GABRA1, Gamma-aminobutyric acid receptor subunit alpha-1 in Homo sapiens

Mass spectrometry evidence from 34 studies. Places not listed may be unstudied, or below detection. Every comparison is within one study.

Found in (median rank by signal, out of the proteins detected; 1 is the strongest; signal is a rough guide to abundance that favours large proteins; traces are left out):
- prefrontal cortex; #400 of 8500 (1 study)
- temporal cortex; #740 of 4800 (2 studies, 600 to 890)
- white matter; #940 of 6900 (1 study)
- sensorimotor cortex; #750 of 3200 (1 study)
- middle temporal gyrus; #790 of 3200 (1 study)
- cerebral cortex; #1300 of 5500 (5 studies, 760 to 2100)
- perirhinal cortex; #1200 of 4900 (1 study)
- entorhinal cortex; #1300 of 4800 (1 study)
- high-grade glioma; #1300 of 4600 (1 study)
- CA1 region of hippocampus; #1400 of 5300 (1 study)
- premotor cortex; #1200 of 3700 (1 study)
- cerebellum; #1300 of 3700 (5 studies, 560 to 2200)
- brain; #1500 of 4300 (4 studies, 1100 to 3200)
- occipital cortex; #1500 of 3800 (1 study)
- Purkinje cells; #1400 of 3400 (1 study)
- substantia nigra; #1800 of 5000 (2 studies, 1600 to 2100)
- parietal cortex; #2000 of 3700 (1 study)
- frontal cortex; #2200 of 4100 (3 studies, 2200 to 2300)
- hippocampus; #2400 of 4200 (3 studies, 1900 to 2700)
- olfactory bulb; #2200 of 3300 (1 study)
- dentate gyrus; #3000 of 4900 (1 study)
- 22Rv1 cells; #4500 of 7300 (1 study)

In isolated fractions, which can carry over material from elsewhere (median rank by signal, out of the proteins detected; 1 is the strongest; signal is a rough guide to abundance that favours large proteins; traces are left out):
- cerebral cortex, synaptoneurosomes; #440 of 5400 (1 study)
- angular gyrus, sarkosyl-insoluble fraction; #590 of 7500 (1 study)
- hippocampus, RIPA buffer extract; #510 of 4200 (1 study)
- middle frontal gyrus, membranes; #420 of 1700 (1 study)
- hippocampus, lysis buffer extract; #760 of 4300 (1 study)

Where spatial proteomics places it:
- nucleus; HEK293 cells

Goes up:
- cortical organoids (BrainPhys medium) vs undifferentiated iPSCs — 10-week cortical organoids differentiated from human induced pluripotent stem cells vs human induced pluripotent stem cells (UCLiOO017-A-1 line) — quantified only in BrainPhys organoid (n=3)

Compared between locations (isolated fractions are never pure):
- white matter vs cortex in control brain — laser-microdissected formalin-fixed post-mortem human brain tissue — 45-fold lower (n=3)